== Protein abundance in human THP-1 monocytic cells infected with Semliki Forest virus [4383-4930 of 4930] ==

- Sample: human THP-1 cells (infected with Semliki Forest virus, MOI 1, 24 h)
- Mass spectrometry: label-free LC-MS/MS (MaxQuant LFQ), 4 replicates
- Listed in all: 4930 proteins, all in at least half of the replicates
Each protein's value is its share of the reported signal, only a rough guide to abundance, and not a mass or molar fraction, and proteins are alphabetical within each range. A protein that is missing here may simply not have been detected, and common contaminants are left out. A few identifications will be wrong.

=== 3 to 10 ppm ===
- ABT1 – Activator of basal transcription 1
- ACYP1 – Acylphosphatase-1
- AIDA – Axin interactor, dorsalization-associated protein
- ALG1 – Chitobiosyldiphosphodolichol beta-mannosyltransferase
- ANKRD13A – Ankyrin repeat domain-containing protein 13A
- ANKRD28 – Serine/threonine-protein phosphatase 6 regulatory ankyrin repeat subunit A
- ARHGAP25 – Rho GTPase-activating protein 25
- ARHGEF10 – Rho guanine nucleotide exchange factor 10
- ARNT – Aryl hydrocarbon receptor nuclear translocator
- B4GALT5 – Beta-1,4-galactosyltransferase 5
- BCL7B – B-cell CLL/lymphoma 7 protein family member B
- BLOC1S4 – Biogenesis of lysosome-related organelles complex 1 subunit 4
- BLOC1S5 – Biogenesis of lysosome-related organelles complex 1 subunit 5
- BLTP2 – Bridge-like lipid transfer protein family member 2
- BORCS6 – BLOC-1-related complex subunit 6
- BUB1B – Mitotic checkpoint serine/threonine-protein kinase BUB1 beta
- C19orf25 – UPF0449 protein C19orf25
- C1orf122 – Uncharacterized protein C1orf122
- CAAP1 – Caspase activity and apoptosis inhibitor 1
- CASP10 – Caspase-10
- CASP9 – Caspase-9
- CDC25C – M-phase inducer phosphatase 3
- CDC45 – Cell division control protein 45 homolog
- CDYL – Chromodomain Y-like protein
- CENPB – Major centromere autoantigen B
- CEP85 – Centrosomal protein of 85 kDa
- CFDP1 – Craniofacial development protein 1
- CHD2 – Chromodomain-helicase-DNA-binding protein 2
- CLTCL1 – Clathrin heavy chain 2
- COA4 – Cytochrome c oxidase assembly factor 4 homolog, mitochondrial
- COMMD6 – COMM domain-containing protein 6
- CUSTOS – Protein CUSTOS
- CWC25 – Pre-mRNA-splicing factor CWC25 homolog
- DCAF12L1 – DDB1- and CUL4-associated factor 12-like protein 1
- DIP2B – Disco-interacting protein 2 homolog B
- DLG1 – Disks large homolog 1
- DNLZ – DNL-type zinc finger protein
- DTD1 – D-aminoacyl-tRNA deacylase 1
- EGFL7 – Epidermal growth factor-like protein 7
- EIF2D – Eukaryotic translation initiation factor 2D
- ELP4 – Elongator complex protein 4
- EMC3 – ER membrane protein complex subunit 3
- ESCO2 – N-acetyltransferase ESCO2
- F8A1 – 40-kDa huntingtin-associated protein
- FAM20B – Glycosaminoglycan xylosylkinase
- FAM98C – Protein FAM98C
- FIGNL1 – Fidgetin-like protein 1
- FOXP2 – Forkhead box protein P2
- FRMD8 – FERM domain-containing protein 8
- FTO – Alpha-ketoglutarate-dependent dioxygenase FTO
- FTSJ1 – tRNA (cytidine(32)/guanosine(34)-2'-O)-methyltransferase
- FUT4 – Alpha-(1,3)-fucosyltransferase 4
- GATC – Glutamyl-tRNA(Gln) amidotransferase subunit C, mitochondrial
- GGT1/GGT2P/GGT3P – Glutathione hydrolase 1 proenzyme
- GINS1 – DNA replication complex GINS protein PSF1
- GIPC3 – PDZ domain-containing protein GIPC3
- GLUD2 – Glutamate dehydrogenase 2, mitochondrial
- GLUL – Glutamine synthetase
- GNA15 – Guanine nucleotide-binding protein subunit alpha-15
- GORASP1 – Golgi reassembly-stacking protein 1
- GPN1 – GPN-loop GTPase 1
- GTF2H3 – General transcription factor IIH subunit 3
- HELZ – Probable helicase with zinc finger domain
- HERC5 – E3 ISG15--protein ligase HERC5
- HS1BP3 – HCLS1-binding protein 3
- HVCN1 – Voltage-gated hydrogen channel 1
- INTS5 – Integrator complex subunit 5
- IRAK3 – Interleukin-1 receptor-associated kinase 3
- KAT8 – Histone acetyltransferase KAT8
- KIF13B – Kinesin-like protein KIF13B
- L2HGDH – L-2-hydroxyglutarate dehydrogenase, mitochondrial
- LIMD1 – LIM domain-containing protein 1
- LRCH1 – Leucine-rich repeat and calponin homology domain-containing protein 1
- LRRFIP2 – Leucine-rich repeat flightless-interacting protein 2
- MEAF6 – Chromatin modification-related protein MEAF6
- MED19 – Mediator of RNA polymerase II transcription subunit 19
- MICALL2 – MICAL-like protein 2
- MKNK1 – MAP kinase-interacting serine/threonine-protein kinase 1
- MMS22L – Protein MMS22-like
- MOB2 – MOB kinase activator 2
- MRPL51 – Large ribosomal subunit protein mL51
- MTERF3 – Transcription termination factor 3, mitochondrial
- MTMR3 – Phosphatidylinositol-3,5-bisphosphate 3-phosphatase MTMR3
- MTRES1 – Mitochondrial transcription rescue factor 1
- MYH10 – Myosin-10
- NAA16 – N-alpha-acetyltransferase 16, NatA auxiliary subunit
- NFKB2 – Nuclear factor NF-kappa-B p100 subunit
- NKTR – NK-tumor recognition protein
- NUF2 – Kinetochore protein Nuf2
- ORC2 – Origin recognition complex subunit 2
- OXR1 – Oxidation resistance protein 1
- PAG1 – Phosphoprotein associated with glycosphingolipid-enriched microdomains 1
- PARP9 – Protein mono-ADP-ribosyltransferase PARP9
- PCIF1 – mRNA (2'-O-methyladenosine-N(6)-)-methyltransferase
- PDCD2L – Programmed cell death protein 2-like
- PDE4DIP – Myomegalin
- PDF – Peptide deformylase, mitochondrial
- PDRG1 – p53 and DNA damage-regulated protein 1
- PHF23 – PHD finger protein 23
- PLPPR3 – Phospholipid phosphatase-related protein type 3
- POLG – DNA polymerase subunit gamma-1
- POLR3D – DNA-directed RNA polymerase III subunit RPC4
- POP7 – Ribonuclease P protein subunit p20
- PPIL2 – RING-type E3 ubiquitin-protein ligase PPIL2
- PPP1R18 – Phostensin
- PPP1R3D – Protein phosphatase 1 regulatory subunit 3D
- PPP2R5C – Serine/threonine-protein phosphatase 2A 56 kDa regulatory subunit gamma isoform
- PRKCI – Protein kinase C iota type
- PTPRE – Receptor-type tyrosine-protein phosphatase epsilon
- PUS7L – Pseudouridylate synthase PUS7L
- Q6ZSR9 – Uncharacterized protein FLJ45252
- RAB24 – Ras-related protein Rab-24
- RABIF – Guanine nucleotide exchange factor MSS4
- RASAL3 – RAS protein activator like-3
- RASSF4 – Ras association domain-containing protein 4
- RGS19 – Regulator of G-protein signaling 19
- RPP25 – Ribonuclease P protein subunit p25
- RRM2B – Ribonucleoside-diphosphate reductase subunit M2 B
- S100P – Protein S100-P
- SASS6 – Spindle assembly abnormal protein 6 homolog
- SCFD2 – Sec1 family domain-containing protein 2
- SDE2 – Splicing regulator SDE2
- SHKBP1 – SH3KBP1-binding protein 1
- SLC12A6/SLC12A4 – Solute carrier family 12 member 6
- SLC25A36/SLC25A33 – Solute carrier family 25 member 36
- SMARCD1 – SWI/SNF-related matrix-associated actin-dependent regulator of chromatin subfamily D member 1
- SMC6 – Structural maintenance of chromosomes protein 6
- SMG9 – Nonsense-mediated mRNA decay factor SMG9
- SMN1 – Survival motor neuron protein
- SNRNP27 – U4/U6.U5 small nuclear ribonucleoprotein 27 kDa protein
- SNX8 – Sorting nexin-8
- STEAP3 – Metalloreductase STEAP3
- SUGP1 – SURP and G-patch domain-containing protein 1
- TAF8 – Transcription initiation factor TFIID subunit 8
- TDP2 – Tyrosyl-DNA phosphodiesterase 2
- THEM4 – Acyl-coenzyme A thioesterase THEM4
- TMED1 – Transmembrane emp24 domain-containing protein 1
- TMEM106B – Transmembrane protein 106B
- TNKS1BP1 – 182 kDa tankyrase-1-binding protein
- TRIP10 – Cdc42-interacting protein 4
- TRUB1 – Pseudouridylate synthase TRUB1
- TUBB2B/TUBB2A – Tubulin beta-2B chain
- UNK – RING finger protein unkempt homolog
- VCPKMT – Protein N-lysine methyltransferase METTL21D
- VPS26C – Vacuolar protein sorting-associated protein 26C
- VPS50 – Syndetin
- VPS72 – Vacuolar protein sorting-associated protein 72 homolog
- VRK2 – Serine/threonine-protein kinase VRK2
- VRK3 – Serine/threonine-protein kinase VRK3
- WASHC3 – WASH complex subunit 3
- WDR37 – WD repeat-containing protein 37
- WDR41 – WD repeat-containing protein 41
- WWP2 – NEDD4-like E3 ubiquitin-protein ligase WWP2
- XAF1 – XIAP-associated factor 1
- YPEL5 – Protein yippee-like 5
- ZNF316 – Zinc finger protein 316
- ZNF451 – E3 SUMO-protein ligase ZNF451

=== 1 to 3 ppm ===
- AAGAB – Alpha- and gamma-adaptin-binding protein p34
- ACOT4 – Peroxisomal succinyl-coenzyme A thioesterase
- ADAM15 – Disintegrin and metalloproteinase domain-containing protein 15
- ADPRH – ADP-ribosylhydrolase ARH1
- AGTPBP1 – Cytosolic carboxypeptidase 1
- ALG13 – UDP-N-acetylglucosamine transferase subunit ALG13
- ALG8 – Dolichyl pyrophosphate Glc1Man9GlcNAc2 alpha-1,3-glucosyltransferase
- AMMECR1 – Nuclear protein AMMECR1
- ANAPC13 – Anaphase-promoting complex subunit 13
- ANKMY2 – Ankyrin repeat and MYND domain-containing protein 2
- ANKRD13D – Ankyrin repeat domain-containing protein 13D
- ANKZF1 – tRNA endonuclease ANKZF1
- AP1S1 – AP-1 complex subunit sigma-1A
- AP4E1 – AP-4 complex subunit epsilon-1
- AP5Z1 – AP-5 complex subunit zeta-1
- ARB2A – Cotranscriptional regulator ARB2A
- ARHGAP19 – Rho GTPase-activating protein 19
- ARMC10 – Armadillo repeat-containing protein 10
- ATAD2B – ATPase family AAA domain-containing protein 2B
- ATF7 – Cyclic AMP-dependent transcription factor ATF-7
- ATG13 – Autophagy-related protein 13
- ATP13A3 – Polyamine-transporting ATPase 13A3
- ATR – Serine/threonine-protein kinase ATR
- ATRN – Attractin
- AURKA – Aurora kinase A
- AVL9 – Late secretory pathway protein AVL9 homolog
- B3GALT6 – Beta-1,3-galactosyltransferase 6
- B4GALT1 – Beta-1,4-galactosyltransferase 1
- BANK1 – B-cell scaffold protein with ankyrin repeats
- BCS1L – Mitochondrial chaperone BCS1
- BLOC1S1 – Biogenesis of lysosome-related organelles complex 1 subunit 1
- C11orf68 – UPF0696 protein C11orf68
- C17orf75 – Protein Njmu-R1
- C18orf21 – UPF0711 protein C18orf21
- C1orf174 – UPF0688 protein C1orf174
- CABIN1 – Calcineurin-binding protein cabin-1
- CARD19 – Caspase recruitment domain-containing protein 19
- CASC3 – Protein CASC3
- CASP2 – Caspase-2
- CASP7 – Caspase-7
- CCDC9 – Coiled-coil domain-containing protein 9
- CCDC97 – Coiled-coil domain-containing protein 97
- CCM2 – Cerebral cavernous malformations 2 protein
- CCNB2 – G2/mitotic-specific cyclin-B2
- CCNDBP1 – Cyclin-D1-binding protein 1
- CD46 – Membrane cofactor protein
- CDAN1 – Codanin-1
- CDK19 – Cyclin-dependent kinase 19
- CDK5RAP2 – CDK5 regulatory subunit-associated protein 2
- CEP131 – Centrosomal protein of 131 kDa
- CEP55 – Centrosomal protein of 55 kDa
- CEP97 – Centrosomal protein of 97 kDa
- CFL2 – Cofilin-2
- CHEK1 – Serine/threonine-protein kinase Chk1
- CHKB – Choline/ethanolamine kinase
- CHMP1B – Charged multivesicular body protein 1b
- CIAO2A – Cytosolic iron-sulfur assembly component 2A
- CIR1 – Corepressor interacting with RBPJ 1
- CLK2 – Dual specificity protein kinase CLK2
- CLSPN – Claspin
- CMC2 – COX assembly mitochondrial protein 2 homolog
- CNK3/IPCEF1/IPCEF1 – CNK3/IPCEF1 fusion protein
- CNST – Consortin
- CPD – Carboxypeptidase D
- DAPK3 – Death-associated protein kinase 3
- DCAF11 – DDB1- and CUL4-associated factor 11
- DDB2 – DNA damage-binding protein 2
- DDX49 – Probable ATP-dependent RNA helicase DDX49
- DDX59 – Probable ATP-dependent RNA helicase DDX59
- DEGS1 – Sphingolipid delta(4)-desaturase DES1
- DENND4C – DENN domain-containing protein 4C
- DGCR8 – Microprocessor complex subunit DGCR8
- DGUOK – Deoxyguanosine kinase, mitochondrial
- DLGAP4 – Disks large-associated protein 4
- DMAC2 – Distal membrane-arm assembly complex protein 2
- DMRTA2 – Doublesex- and mab-3-related transcription factor A2
- DOP1B – Protein DOP1B
- DSP – Desmoplakin
- DTWD1 – tRNA-uridine aminocarboxypropyltransferase 1
- DUSP9 – Dual specificity protein phosphatase 9
- DYRK1A/DYRK1B – Dual specificity tyrosine-phosphorylation-regulated kinase 1A
- ELF2 – ETS-related transcription factor Elf-2
- ELP6 – Elongator complex protein 6
- EMC6 – ER membrane protein complex subunit 6
- ENOSF1 – Mitochondrial enolase superfamily member 1
- EPM2AIP1 – EPM2A-interacting protein 1
- ERCC6L – DNA excision repair protein ERCC-6-like
- ERGIC1 – Endoplasmic reticulum-Golgi intermediate compartment protein 1
- ESS2 – Splicing factor ESS-2 homolog
- F11 – Coagulation factor XI
- FAM120B – Constitutive coactivator of peroxisome proliferator-activated receptor gamma
- FASTKD1 – FAST kinase domain-containing protein 1, mitochondrial
- FBRS – Probable fibrosin-1
- FBXL18 – F-box/LRR-repeat protein 18
- FBXO38 – F-box only protein 38
- FNBP4 – Formin-binding protein 4
- FOXP4 – Forkhead box protein P4
- FSAF1 – 40S small subunit processome assembly factor 1
- FYB1 – FYN-binding protein 1
- GALNT2 – Polypeptide N-acetylgalactosaminyltransferase 2
- GIMAP1 – GTPase IMAP family member 1
- GLIPR2 – Golgi-associated plant pathogenesis-related protein 1
- GNAI1 – Guanine nucleotide-binding protein G(i) subunit alpha-1
- GORAB – RAB6-interacting golgin
- GRK6 – G protein-coupled receptor kinase 6
- HACL1 – 2-hydroxyacyl-CoA lyase 1
- HAUS2 – HAUS augmin-like complex subunit 2
- HAUS7 – HAUS augmin-like complex subunit 7
- HDAC6 – Protein deacetylase HDAC6
- HDAC8 – Histone deacetylase 8
- HDAC9 – Histone deacetylase 9
- HELB – DNA helicase B
- HIF1AN – Hypoxia-inducible factor 1-alpha inhibitor
- HIKESHI – Protein Hikeshi
- HLA-C – HLA class I histocompatibility antigen, C alpha chain
- HYCC1/HYCC2 – Hyccin
- ICAM3 – Intercellular adhesion molecule 3
- IFIT5 – Interferon-induced protein with tetratricopeptide repeats 5
- IL17RA – Interleukin-17 receptor A
- INIP – SOSS complex subunit C
- INPP4B – Inositol polyphosphate 4-phosphatase type II
- IP6K1 – Inositol hexakisphosphate kinase 1
- ITPR3 – Inositol 1,4,5-trisphosphate-gated calcium channel ITPR3
- JUND – Transcription factor JunD
- KAT5 – Histone acetyltransferase KAT5
- KCNV2 – Potassium voltage-gated channel subfamily V member 2
- KCTD10 – BTB/POZ domain-containing adapter for CUL3-mediated RhoA degradation protein 3
- KCTD5 – BTB/POZ domain-containing protein KCTD5
- KDSR – 3-ketodihydrosphingosine reductase
- KIAA0319L – Dyslexia-associated protein KIAA0319-like protein
- KIF14 – Kinesin-like protein KIF14
- KLC2 – Kinesin light chain 2
- KLHDC3 – Kelch domain-containing protein 3
- KNOP1 – Lysine-rich nucleolar protein 1
- KRAS – GTPase KRas
- L3MBTL2 – Lethal(3)malignant brain tumor-like protein 2
- LAMC1 – Laminin subunit gamma-1
- LDB1 – LIM domain-binding protein 1
- LIMD2 – LIM domain-containing protein 2
- LMAN2L – VIP36-like protein
- LMO7 – LIM domain only protein 7
- LPGAT1 – Acyl-CoA:lysophosphatidylglycerol acyltransferase 1
- LRR1 – Leucine-rich repeat protein 1
- LRRC20 – Leucine-rich repeat-containing protein 20
- LRRC8A – Volume-regulated anion channel subunit LRRC8A
- LRRC8D – Volume-regulated anion channel subunit LRRC8D
- LZTFL1 – Leucine zipper transcription factor-like protein 1
- MACO1 – Macoilin
- MAD2L2 – Mitotic spindle assembly checkpoint protein MAD2B
- MAP3K7 – Mitogen-activated protein kinase kinase kinase 7
- MAP4K2 – Mitogen-activated protein kinase kinase kinase kinase 2
- MAP7D3 – MAP7 domain-containing protein 3
- MBOAT7 – Membrane-bound acylglycerophosphatidylinositol O-acyltransferase MBOAT7
- MCEE – Methylmalonyl-CoA epimerase, mitochondrial
- MCM3AP – Germinal-center associated nuclear protein
- MED24 – Mediator of RNA polymerase II transcription subunit 24
- MED27 – Mediator of RNA polymerase II transcription subunit 27
- MED8 – Mediator of RNA polymerase II transcription subunit 8
- MED9 – Mediator of RNA polymerase II transcription subunit 9
- MEN1 – Menin
- METTL5 – rRNA N(6)-adenosine-methyltransferase METTL5
- MGA – MAX gene-associated protein
- MICU2 – Calcium uptake protein 2, mitochondrial
- MIEN1 – Migration and invasion enhancer 1
- MINK1 – Misshapen-like kinase 1
- MIOS – GATOR2 complex protein MIOS
- MKLN1 – Muskelin
- MPLKIP – M-phase-specific PLK1-interacting protein
- MROH1 – Maestro heat-like repeat-containing protein family member 1
- MTG1 – Mitochondrial ribosome-associated GTPase 1
- MTHFR – Methylenetetrahydrofolate reductase (NADPH)
- MXRA7 – Matrix-remodeling-associated protein 7
- MYB – Transcriptional activator Myb
- MYEF2 – Myelin expression factor 2
- NADK – NAD kinase
- NANP – N-acylneuraminate-9-phosphatase
- NARS2 – Asparaginyl-tRNA synthetase
- NBEAL2 – Neurobeachin-like protein 2
- NCOA2 – Nuclear receptor coactivator 2
- NCOR2 – Nuclear receptor corepressor 2
- NF1 – Neurofibromin
- NFX1 – Transcriptional repressor NF-X1
- NFXL1 – NF-X1-type zinc finger protein NFXL1
- NME6 – Nucleoside diphosphate kinase 6
- NME7 – Nucleoside diphosphate kinase homolog 7
- NMNAT3 – Nicotinamide/nicotinic acid mononucleotide adenylyltransferase 3
- NOL8 – Nucleolar protein 8
- NOTCH1 – Neurogenic locus notch homolog protein 1
- NPEPL1 – Probable aminopeptidase NPEPL1
- NSMCE1 – Non-structural maintenance of chromosomes element 1 homolog
- NUDT18 – 8-oxo-dGDP phosphatase NUDT18
- NUDT7 – Peroxisomal coenzyme A diphosphatase NUDT7
- OGFRL1 – Opioid growth factor receptor-like protein 1
- ORC6 – Origin recognition complex subunit 6
- OSBPL5 – Oxysterol-binding protein-related protein 5
- P2RX4 – P2X purinoceptor 4
- PAPSS1 – Bifunctional 3'-phosphoadenosine 5'-phosphosulfate synthase 1
- PARP10 – Protein mono-ADP-ribosyltransferase PARP10
- PDSS1 – All trans-polyprenyl-diphosphate synthase PDSS1
- PDZD8 – PDZ domain-containing protein 8
- PHACTR2 – Phosphatase and actin regulator 2
- PHKG2 – Phosphorylase b kinase gamma catalytic chain, liver/testis isoform
- PHYH – Phytanoyl-CoA dioxygenase, peroxisomal
- PIAS1 – E3 SUMO-protein ligase PIAS1
- PKN2 – Serine/threonine-protein kinase N2
- PKP1 – Plakophilin-1
- PLEKHF2 – Pleckstrin homology domain-containing family F member 2
- PMS2 – Mismatch repair endonuclease PMS2
- PNPLA2 – Patatin-like phospholipase domain-containing protein 2
- POC1A – POC1 centriolar protein homolog A
- POLE – DNA polymerase epsilon catalytic subunit A
- POMP – Proteasome maturation protein
- POTEKP – Putative beta-actin-like protein 3
- PPCDC – Phosphopantothenoylcysteine decarboxylase
- PPP2CB – Serine/threonine-protein phosphatase 2A catalytic subunit beta isoform
- PRORP – Mitochondrial ribonuclease P catalytic subunit
- PRUNE1 – Exopolyphosphatase PRUNE1
- PSEN1 – Presenilin-1
- PTCD1 – Pentatricopeptide repeat-containing protein 1, mitochondrial
- PTGR2 – Prostaglandin reductase 2
- PTGS1 – Prostaglandin G/H synthase 1
- QSOX2 – Sulfhydryl oxidase 2
- RABEPK – Rab9 effector protein with kelch motifs
- RABGEF1 – Rab5 GDP/GTP exchange factor
- RAI1 – Retinoic acid-induced protein 1
- RBM4B – RNA-binding protein 4B
- RECQL4 – ATP-dependent DNA helicase Q4
- REEP3 – Receptor expression-enhancing protein 3
- RETREG2 – Reticulophagy regulator 2
- RHOT1 – Mitochondrial Rho GTPase 1
- RIMS3 – Regulating synaptic membrane exocytosis protein 3
- RNF169 – E3 ubiquitin-protein ligase RNF169
- RP9 – Retinitis pigmentosa 9 protein
- RPP14 – Ribonuclease P protein subunit p14
- RRAS2 – Ras-related protein R-Ras2
- RRP36 – Ribosomal RNA processing protein 36 homolog
- RSBN1 – Lysine-specific demethylase 9
- RTN4IP1 – NAD(P)H oxidoreductase RTN4IP1, mitochondrial
- SCD – Stearoyl-CoA desaturase
- SCML2 – Sex comb on midleg-like protein 2
- SCRN2 – Secernin-2
- SDC2 – Syndecan-2
- SELENON – Selenoprotein N
- SELPLG – P-selectin glycoprotein ligand 1
- SENP6 – Sentrin-specific protease 6
- SERF2 – Small EDRK-rich factor 2
- SETMAR – Histone-lysine N-methyltransferase SETMAR
- SGPL1 – Sphingosine-1-phosphate lyase 1
- SIRT1 – NAD-dependent protein deacetylase sirtuin-1
- SIRT6 – NAD-dependent protein deacylase sirtuin-6
- SKA1 – SKA complex subunit 1
- SKAP2 – Src kinase-associated phosphoprotein 2
- SKI – Ski oncogene
- SLAIN1 – SLAIN motif-containing protein 1
- SLC25A30 – Kidney mitochondrial carrier protein 1
- SLC35E1 – Solute carrier family 35 member E1
- SLC38A5 – Sodium-coupled neutral amino acid transporter 5
- SLX9 – Ribosome biogenesis protein SLX9 homolog
- SMG5 – Nonsense-mediated mRNA decay factor SMG5
- SMG7 – Nonsense-mediated mRNA decay factor SMG7
- SMG8 – Nonsense-mediated mRNA decay factor SMG8
- SNIP1 – Smad nuclear-interacting protein 1
- ST3GAL4 – CMP-N-acetylneuraminate-beta-galactosamide-alpha-2,3-sialyltransferase 4
- STARD7 – StAR-related lipid transfer protein 7, mitochondrial
- STK11IP – Serine/threonine-protein kinase 11-interacting protein
- SVBP – Small vasohibin-binding protein
- TAF12 – Transcription initiation factor TFIID subunit 12
- TAF9/TAF9B – Transcription initiation factor TFIID subunit 9
- TANK – TRAF family member-associated NF-kappa-B activator
- TBC1D22A – TBC1 domain family member 22A
- TCF12 – Transcription factor 12
- TDRD3 – Tudor domain-containing protein 3
- TEX2 – Testis-expressed protein 2
- TGFBI – Transforming growth factor-beta-induced protein ig-h3
- THAP11 – THAP domain-containing protein 11
- TIGAR – Fructose-2,6-bisphosphatase TIGAR
- TIPIN – TIMELESS-interacting protein
- TLE3 – Transducin-like enhancer protein 3
- TMEM245 – Transmembrane protein 245
- TMX2 – Thioredoxin-related transmembrane protein 2
- TNRC6B – Trinucleotide repeat-containing gene 6B protein
- TOP3A – DNA topoisomerase 3-alpha
- TOR2A – Torsin-2A
- TRAFD1 – TRAF-type zinc finger domain-containing protein 1
- TRAPPC10 – Trafficking protein particle complex subunit 10
- TRAPPC13 – Trafficking protein particle complex subunit 13
- TRAPPC6A – Trafficking protein particle complex subunit 6A
- TRIM27 – Zinc finger protein RFP
- TRIO – Triple functional domain protein
- TSC2 – Tuberin
- TSEN34 – tRNA-splicing endonuclease subunit Sen34
- TSPYL5 – Testis-specific Y-encoded-like protein 5
- TTC33 – Tetratricopeptide repeat protein 33
- TTC39C – Tetratricopeptide repeat protein 39C
- TTC5 – Tetratricopeptide repeat protein 5
- TTI2 – TELO2-interacting protein 2
- TXNIP – Thioredoxin-interacting protein
- TYW3 – tRNA wybutosine-synthesizing protein 3 homolog
- UFSP2 – Ufm1-specific protease 2
- UNC13D – Protein unc-13 homolog D
- UQCC6 – Ubiquinol-cytochrome c reductase complex assembly factor 6
- URB2 – Unhealthy ribosome biogenesis protein 2 homolog
- URI1 – Unconventional prefoldin RPB5 interactor 1
- USP16 – Ubiquitin carboxyl-terminal hydrolase 16
- USP36 – Ubiquitin carboxyl-terminal hydrolase 36
- VPS37B – Vacuolar protein sorting-associated protein 37B
- VWA8 – von Willebrand factor A domain-containing protein 8
- WDFY2 – WD repeat and FYVE domain-containing protein 2
- WDR13 – WD repeat-containing protein 13
- WDR7 – WD repeat-containing protein 7
- WDTC1 – WD and tetratricopeptide repeats protein 1
- WRAP53 – Telomerase Cajal body protein 1
- WRNIP1 – ATPase WRNIP1
- YIF1A – Protein YIF1A
- YY2 – Transcription factor YY2
- ZBTB40 – Zinc finger and BTB domain-containing protein 40
- ZCRB1 – Zinc finger CCHC-type and RNA-binding motif-containing protein 1
- ZDHHC5 – Palmitoyltransferase ZDHHC5
- ZFAND2B – AN1-type zinc finger protein 2B
- ZFAND6 – AN1-type zinc finger protein 6
- ZGPAT – Zinc finger CCCH-type with G patch domain-containing protein
- ZHX1 – Zinc fingers and homeoboxes protein 1
- ZNF124 – Zinc finger protein 124
- ZNF256/ZNF211/ZNF547/… – Zinc finger protein 256
- ZNF574 – Zinc finger protein 574
- ZNF644 – Zinc finger protein 644
- ZNF668 – Zinc finger protein 668
- ZNHIT2 – Zinc finger HIT domain-containing protein 2
- ZWILCH – Protein zwilch homolog
- ZWINT – Outer kinetochore KNL1 complex subunit ZWINT

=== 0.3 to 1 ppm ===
- ACAD10 – Acyl-CoA dehydrogenase family member 10
- ADA – Adenosine deaminase
- ARHGEF16 – Rho guanine nucleotide exchange factor 16
- ATP2C1 – Calcium-transporting ATPase type 2C member 1
- BRD9 – Bromodomain-containing protein 9
- BRF1 – Transcription factor IIIB 90 kDa subunit
- BRPF1 – Peregrin
- C3orf38 – Uncharacterized protein C3orf38
- CAMKK2 – Calcium/calmodulin-dependent protein kinase kinase 2
- CD300A – CMRF35-like molecule 8
- CTNNB1 – Catenin beta-1
- DMAC2L – ATP synthase subunit s, mitochondrial
- DTNBP1 – Dysbindin
- DVL2/DVL3 – Segment polarity protein dishevelled homolog DVL-2
- ENDOG – Endonuclease G, mitochondrial
- EPC1 – Enhancer of polycomb homolog 1
- EXO5 – Exonuclease V
- FARS2 – Phenylalanine--tRNA ligase, mitochondrial
- GCFC2 – Intron Large complex component GCFC2
- HEATR6 – HEAT repeat-containing protein 6
- IL4I1 – L-amino-acid oxidase
- INPP5K – Inositol polyphosphate 5-phosphatase K
- IRAG2 – Inositol 1,4,5-triphosphate receptor associated 2
- KIF1C/KIF1B – Kinesin-like protein KIF1C
- MAP3K1 – Mitogen-activated protein kinase kinase kinase 1
- METTL15 – 12S rRNA N(4)-cytidine methyltransferase METTL15
- MON1B – Vacuolar fusion protein MON1 homolog B
- MT-ND5 – NADH-ubiquinone oxidoreductase chain 5
- NDE1 – Nuclear distribution protein nudE homolog 1
- NSL1 – Kinetochore-associated protein NSL1 homolog
- NSMCE3 – Non-structural maintenance of chromosomes element 3 homolog
- PDE3B – cGMP-inhibited 3',5'-cyclic phosphodiesterase 3B
- PHF8 – Histone lysine demethylase PHF8
- PLTP – Phospholipid transfer protein
- PNPLA6 – Patatin-like phospholipase domain-containing protein 6
- PSD2 – PH and SEC7 domain-containing protein 2
- RAD18 – E3 ubiquitin-protein ligase RAD18
- RCOR3 – REST corepressor 3
- RIPOR1 – Rho family-interacting cell polarization regulator 1
- SAMD4B – Protein Smaug homolog 2
- SGK3 – Serine/threonine-protein kinase Sgk3
- SP9/SP8 – Transcription factor Sp9
- SRBD1 – S1 RNA-binding domain-containing protein 1
- STX16 – Syntaxin-16
- STX3 – Syntaxin-3
- SVIL – Supervillin
- TBC1D24 – TBC1 domain family member 24
- TCF3 – Transcription factor E2-alpha
- TRIAP1 – TP53-regulated inhibitor of apoptosis 1
- TTC17 – Tetratricopeptide repeat protein 17
- TUBGCP6 – Gamma-tubulin complex component 6
- TUT7 – Terminal uridylyltransferase 7
- UBR1 – E3 ubiquitin-protein ligase UBR1
- ULK3 – Serine/threonine-protein kinase ULK3
- USE1 – Vesicle transport protein USE1
- XPNPEP3 – Xaa-Pro aminopeptidase 3
- XYLB – Xylulose kinase
- YBEY – Endoribonuclease YbeY
- ZNF460/ZNF543/ZNF264 – Zinc finger protein 460
- ZNF511 – Zinc finger protein 511

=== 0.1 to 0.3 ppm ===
- GPR108 – Protein GPR108